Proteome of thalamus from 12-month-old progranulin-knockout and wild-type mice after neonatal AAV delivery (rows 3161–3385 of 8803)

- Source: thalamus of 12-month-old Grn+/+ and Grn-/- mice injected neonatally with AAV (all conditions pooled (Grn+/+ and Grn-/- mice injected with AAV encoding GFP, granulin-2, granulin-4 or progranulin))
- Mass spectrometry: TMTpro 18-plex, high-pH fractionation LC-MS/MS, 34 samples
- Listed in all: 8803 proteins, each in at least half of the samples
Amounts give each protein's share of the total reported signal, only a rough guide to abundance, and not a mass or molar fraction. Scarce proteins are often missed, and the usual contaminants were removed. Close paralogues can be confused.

- Prps2, Ribose-phosphate pyrophosphokinase 2 | 70 ppm
- Sel1l, Protein sel-1 homolog 1 | 70 ppm
- Fnta, Protein farnesyltransferase/geranylgeranyltransferase type-1 subunit alpha | 70 ppm
- Itih5, Inter-alpha-trypsin inhibitor heavy chain H5 | 70 ppm
- Dnajc10, DnaJ homolog subfamily C member 10 | 70 ppm
- Cdk18, Cyclin-dependent kinase 18 | 70 ppm
- Gprc5b, G-protein coupled receptor family C group 5 member B | 70 ppm
- Lactb2, Endoribonuclease LACTB2 | 70 ppm
- Cyp2d22, Cytochrome P450, family 2, subfamily d, polypeptide 22 | 70 ppm
- Maip1, m-AAA protease-interacting protein 1, mitochondrial | 70 ppm
- Patj, InaD-like protein | 70 ppm
- Ano8, Anoctamin | 70 ppm
- Sema4b, Semaphorin-4B | 70 ppm
- Hebp1, Heme-binding protein 1 | 70 ppm
- Isca2, Iron-sulfur cluster assembly 2 homolog, mitochondrial | 70 ppm
- Pals1, Protein PALS1 | 70 ppm
- Ik, Protein Red | 70 ppm
- Cnnm2, Metal transporter CNNM2 | 70 ppm
- Spta1, Spectrin alpha chain, erythrocytic 1 | 70 ppm
- Kyat1, Kynurenine--oxoglutarate transaminase 1 | 69 ppm
- Cav1, Caveolin-1 | 69 ppm
- Clptm1, Putative lipid scramblase CLPTM1 | 69 ppm
- Tbc1d13, TBC1 domain family member 13 | 69 ppm
- Rit2, GTP-binding protein Rit2 | 69 ppm
- Rpap3, RNA polymerase II-associated protein 3 | 69 ppm
- Tmem33, Transmembrane protein 33 | 69 ppm
- Ggps1, Geranylgeranyl pyrophosphate synthase | 69 ppm
- Sart1, U4/U6.U5 tri-snRNP-associated protein 1 | 69 ppm
- Map6d1, MAP6 domain-containing protein 1 | 69 ppm
- Clpx, ATP-dependent Clp protease ATP-binding subunit clpX-like, mitochondrial | 69 ppm
- Wwc1, Protein KIBRA | 69 ppm
- Tceal6, Transcription elongation factor A (SII)-like 6 | 69 ppm
- Plppr4, Phospholipid phosphatase-related protein type 4 | 69 ppm
- Hecw1, E3 ubiquitin-protein ligase HECW1 | 69 ppm
- Pde4a, 3',5'-cyclic-AMP phosphodiesterase 4A | 69 ppm
- Pcp4l1, Purkinje cell protein 4-like protein 1 | 69 ppm
- Astn2, Astrotactin-2 | 69 ppm
- Scg5, Neuroendocrine protein 7B2 | 69 ppm
- Pnpo, Pyridoxine-5'-phosphate oxidase | 69 ppm
- Gprasp2, G-protein coupled receptor-associated sorting protein 2 | 69 ppm
- Tecpr2, Tectonin beta-propeller repeat-containing 2 | 69 ppm
- Acp1, Low molecular weight phosphotyrosine protein phosphatase | 69 ppm
- Becn1, Beclin-1 | 69 ppm
- Tial1, Nucleolysin TIAR | 69 ppm
- Plekhb1, Pleckstrin homology domain-containing family B member 1 | 69 ppm
- Srpra, Signal recognition particle receptor subunit alpha | 69 ppm
- Rbm17, Splicing factor 45 | 69 ppm
- Gpt2, Alanine aminotransferase 2 | 69 ppm
- Agtpbp1, Cytosolic carboxypeptidase 1 | 69 ppm
- Fgf1, Fibroblast growth factor 1 | 69 ppm
- Ogfr, Opioid growth factor receptor | 69 ppm
- Haghl, Hydroxyacylglutathione hydrolase-like protein | 69 ppm
- Mtnd5, NADH-ubiquinone oxidoreductase chain 5 | 69 ppm
- Tubgcp3, Gamma-tubulin complex component | 69 ppm
- Scn8a, Sodium channel protein | 68 ppm
- Cdh10, Cadherin-10 | 68 ppm
- Erlec1, Endoplasmic reticulum lectin 1 | 68 ppm
- Cd9, CD9 antigen | 68 ppm
- Igkc, If kappa light chain | 68 ppm
- Abcb10, ATP-binding cassette sub-family B member 10, mitochondrial | 68 ppm
- Denr, Density-regulated protein | 68 ppm
- Anapc1, Anaphase-promoting complex subunit 1 | 68 ppm
- Mogs, Mannosyl-oligosaccharide glucosidase | 68 ppm
- Sorcs3, VPS10 domain-containing receptor SorCS3 | 68 ppm
- Urod, Uroporphyrinogen decarboxylase | 68 ppm
- Nt5c3b, 7-methylguanosine phosphate-specific 5'-nucleotidase | 68 ppm
- Ctsz, Cathepsin Z | 68 ppm
- Cpne2, Copine-2 | 68 ppm
- Ccdc124, Coiled-coil domain-containing protein 124 | 68 ppm
- Nav1, Neuron navigator 1 | 68 ppm
- Ralyl, RNA-binding Raly-like protein | 68 ppm
- Frrs1l, DOMON domain-containing protein FRRS1L | 68 ppm
- Rims3, Regulating synaptic membrane exocytosis protein 3 | 68 ppm
- Fgg, Fibrinogen gamma chain | 68 ppm
- Bpgm, Bisphosphoglycerate mutase | 68 ppm
- Syt5, Synaptotagmin-5 | 68 ppm
- Pank2, Pantothenate kinase 2, mitochondrial | 68 ppm
- Alpl, Alkaline phosphatase | 68 ppm
- Rbfox3, RNA binding protein fox-1 homolog 3 | 68 ppm
- Jmy, Junction-mediating and -regulatory protein | 68 ppm
- Cab39l, Calcium-binding protein 39-like | 68 ppm
- Prr36, Proline-rich 36 | 67 ppm
- Fundc2, FUN14 domain-containing protein 2 | 67 ppm
- Oxsm, 3-oxoacyl-[acyl-carrier-protein] synthase, mitochondrial | 67 ppm
- Glb1, Beta-galactosidase | 67 ppm
- Ndufaf4, NADH dehydrogenase [ubiquinone] 1 alpha subcomplex assembly factor 4 | 67 ppm
- Babam1, BRISC and BRCA1-A complex member 1 | 67 ppm
- Kcnd3, A-type voltage-gated potassium channel KCND3 | 67 ppm
- Adcyap1r1, Pituitary adenylate cyclase-activating polypeptide type I receptor | 67 ppm
- Galk1, Galactokinase 1 | 67 ppm
- Tbcel, Tubulin-specific chaperone cofactor E-like protein | 67 ppm
- Tbc1d5, TBC1 domain family member 5 | 67 ppm
- Plbd2, Putative phospholipase B-like 2 | 67 ppm
- Anxa4, Annexin A4 | 67 ppm
- Maged2, Maged2 protein | 67 ppm
- Afg1l, AFG1-like ATPase | 67 ppm
- Fkbp2, Peptidyl-prolyl cis-trans isomerase FKBP2 | 66 ppm
- Mrpl45, Large ribosomal subunit protein mL45 | 66 ppm
- Spred1, Sprouty-related, EVH1 domain-containing protein 1 | 66 ppm
- Ace, Angiotensin-converting enzyme | 66 ppm
- Ap3s1, AP-3 complex subunit sigma-1 | 66 ppm
- Wars2, Tryptophan--tRNA ligase, mitochondrial | 66 ppm
- Edf1, Endothelial differentiation-related factor 1 | 66 ppm
- Fubp3, Far upstream element (FUSE)-binding protein 3 | 66 ppm
- Mctp1, Multiple C2 and transmembrane domain-containing protein 1 | 66 ppm
- Txndc17, Thioredoxin domain-containing protein 17 | 66 ppm
- Ppp1r12b, Protein phosphatase 1 regulatory subunit 12B | 66 ppm
- Mrps23, Small ribosomal subunit protein mS23 | 66 ppm
- Uvrag, Uncharacterized protein | 66 ppm
- Mien1, Migration and invasion enhancer 1 | 66 ppm
- Kif1b, Kinesin-like protein KIF1B | 66 ppm
- Penk, Proenkephalin-A | 66 ppm
- Ralb, Uncharacterized protein | 66 ppm
- C1qa, C1q domain-containing protein | 66 ppm
- Itgb2, Integrin beta | 66 ppm
- Hdac11, Histone deacetylase 11 | 66 ppm
- Tdrd7, Tudor domain-containing protein 7 | 66 ppm
- Ptp4a1, Protein tyrosine phosphatase type IVA 1 | 66 ppm
- Rps26, Small ribosomal subunit protein eS26 | 66 ppm
- Adcy3, Adenylate cyclase type 3 | 66 ppm
- Trappc5, Trafficking protein particle complex subunit 5 | 66 ppm
- Shtn1, Shootin-1 | 65 ppm
- Ipcef1, Interactor protein for cytohesin exchange factors 1 | 65 ppm
- Zc3h7b, Zinc finger CCCH type-containing 7B | 65 ppm
- Crtac1, Cartilage acidic protein 1 | 65 ppm
- Tmem63b, Mechanosensitive cation channel TMEM63B | 65 ppm
- Yars2, Tyrosine--tRNA ligase, mitochondrial | 65 ppm
- Tmem132b, Transmembrane protein 132B | 65 ppm
- Adck1, AarF domain-containing protein kinase 1 | 65 ppm
- Washc1, WASH complex subunit 1 | 65 ppm
- Rpl36, Large ribosomal subunit protein eL36 | 65 ppm
- Pcsk2, P/Homo B domain-containing protein | 65 ppm
- Gigyf2, GRB10-interacting GYF protein 2 | 65 ppm
- Fibp, Acidic fibroblast growth factor intracellular-binding protein | 65 ppm
- Stam2, Signal transducing adapter molecule 2 | 65 ppm
- Gcsh, Glycine cleavage system H protein, mitochondrial | 65 ppm
- Rell2, RELT-like protein 2 | 65 ppm
- Fez1, Fasciculation and elongation protein zeta-1 | 65 ppm
- Suox, Sulfite oxidase, mitochondrial | 65 ppm
- Grin2d, Glutamate receptor ionotropic, NMDA 2D | 65 ppm
- Abl2, Tyrosine-protein kinase ABL2 | 65 ppm
- Eif2b3, Eukaryotic translation initiation factor 2B, subunit 3 | 65 ppm
- Shisa9, Protein shisa-9 | 65 ppm
- Nme1, Nucleoside diphosphate kinase A | 65 ppm
- Cpsf1, Cleavage and polyadenylation specificity factor subunit 1 | 65 ppm
- Mydgf, Myeloid-derived growth factor | 65 ppm
- Arl8a, ADP-ribosylation factor-like protein 8A | 65 ppm
- Rabgap1l, Rab GTPase-activating protein 1-like | 65 ppm
- Fam171b, Protein FAM171B | 65 ppm
- Btf3l4, Transcription factor BTF3 homolog 4 | 65 ppm
- Tomm5, Mitochondrial import receptor subunit TOM5 homolog | 65 ppm
- Ogfrl1, Opioid growth factor receptor-like protein 1 | 65 ppm
- Cope, Coatomer subunit epsilon | 64 ppm
- Fxyd7, FXYD domain-containing ion transport regulator | 64 ppm
- Scrn2, Secernin-2 | 64 ppm
- Camk1, Calcium/calmodulin-dependent protein kinase type 1 | 64 ppm
- Gfus, GDP-L-fucose synthase | 64 ppm
- Ubr2, E3 ubiquitin-protein ligase UBR2 | 64 ppm
- Timm29, Mitochondrial import inner membrane translocase subunit Tim29 | 64 ppm
- Hook1, Protein Hook homolog 1 | 64 ppm
- Kctd8, BTB/POZ domain-containing protein KCTD8 | 64 ppm
- Txndc9, Thioredoxin domain-containing protein 9 | 64 ppm
- Sumo2, Small ubiquitin-related modifier 2 | 64 ppm
- Elapor2, Endosome/lysosome-associated apoptosis and autophagy regulator family member 2 | 64 ppm
- Unc13c, Protein unc-13 homolog C | 64 ppm
- Ephx2, AB hydrolase-1 domain-containing protein | 64 ppm
- Prpf40a, Pre-mRNA-processing factor 40 homolog A | 64 ppm
- QNG1, Queuosine 5'-phosphate N-glycosylase/hydrolase | 64 ppm
- Ddx23, DEAD (Asp-Glu-Ala-Asp) box polypeptide 23 | 64 ppm
- Actn2, Alpha-actinin-2 | 64 ppm
- Ngly1, Peptide-N(4)-(N-acetyl-beta-glucosaminyl)asparagine amidase | 64 ppm
- Herc2, E3 ubiquitin-protein ligase HERC2 | 64 ppm
- Hars2, Histidine--tRNA ligase, mitochondrial | 64 ppm
- Gbe1, 1,4-alpha-glucan-branching enzyme | 64 ppm
- Otud6b, Deubiquitinase OTUD6B | 64 ppm
- Maea, E3 ubiquitin-protein transferase MAEA | 64 ppm
- Bcat2, Branched-chain-amino-acid aminotransferase, mitochondrial | 64 ppm
- Prp4k, Serine/threonine-protein kinase PRP4 homolog | 63 ppm
- Fcsk, L-fucose kinase | 63 ppm
- Eif2b4, Translation initiation factor eIF2B subunit delta | 63 ppm
- Ubap2, Ubiquitin-associated protein 2 | 63 ppm
- Nemf, Ribosome quality control complex subunit NEMF | 63 ppm
- Rin1, Ras and Rab interactor 1 | 63 ppm
- Ubr3, E3 ubiquitin-protein ligase UBR3 | 63 ppm
- Skic8, Superkiller complex protein 8 | 63 ppm
- Rps6kc1, Ribosomal protein S6 kinase delta-1 | 63 ppm
- GRK6, G protein-coupled receptor kinase | 63 ppm
- Itga1, Integrin alpha-1 | 63 ppm
- Rbm26, RNA-binding protein 26 | 63 ppm
- Gid8, Glucose-induced degradation protein 8 homolog | 63 ppm
- Poglut1, Protein O-glucosyltransferase 1 | 63 ppm
- Lims1, LIM and senescent cell antigen-like-containing domain protein | 63 ppm
- Lamp2, Uncharacterized protein | 63 ppm
- Akr1e2, 1,5-anhydro-D-fructose reductase | 63 ppm
- Islr2, Immunoglobulin superfamily-containing leucine-rich repeat protein 2 | 63 ppm
- Lbr, Delta(14)-sterol reductase LBR | 63 ppm
- Snrpg, Small nuclear ribonucleoprotein G | 63 ppm
- Itm2c, Integral membrane protein 2C | 63 ppm
- Timm8b, Mitochondrial import inner membrane translocase subunit Tim8 B | 63 ppm
- Mars2, Methionine--tRNA ligase, mitochondrial | 63 ppm
- Agps, Alkylglycerone-phosphate synthase | 63 ppm
- Macrod1, ADP-ribose glycohydrolase MACROD1 | 63 ppm
- Ppm1b, Ppm1b protein | 62 ppm
- Ache, Carboxylic ester hydrolase | 62 ppm
- Snu13, NHP2-like protein 1 | 62 ppm
- Grid1, Glutamate receptor ionotropic, delta-1 | 62 ppm
- Zmpste24, CAAX prenyl protease 1 homolog | 62 ppm
- Snw1, SNW domain-containing protein 1 | 62 ppm
- Sez6l, Seizure 6-like protein | 62 ppm
- Lzic, Protein LZIC | 62 ppm
- Cnnm3, Metal transporter CNNM3 | 62 ppm
- Fbl, Uncharacterized protein | 62 ppm
- Sh2d5, SH2 domain-containing protein 5 | 62 ppm
- Mrps28, Small ribosomal subunit protein bS1m | 62 ppm
- Uckl1, Uridine-cytidine kinase-like 1 | 62 ppm
- Slc23a2, Solute carrier family 23 member 2 | 62 ppm
- Nme3, Nucleoside diphosphate kinase 3 | 62 ppm
- Prune2, Protein prune homolog 2 | 62 ppm
- Rgs14, Regulator of G-protein signaling 14 | 62 ppm
- Gabra3, Gamma-aminobutyric acid receptor subunit alpha-3 | 62 ppm
- Npl, N-acetylneuraminate lyase | 62 ppm
- Mindy2, Ubiquitin carboxyl-terminal hydrolase MINDY-2 | 62 ppm
- Mta1, Metastasis-associated protein MTA1 isoform 11 | 62 ppm
- Sntb1, Beta-1-syntrophin | 62 ppm
- Bola1, BolA-like protein 1 | 62 ppm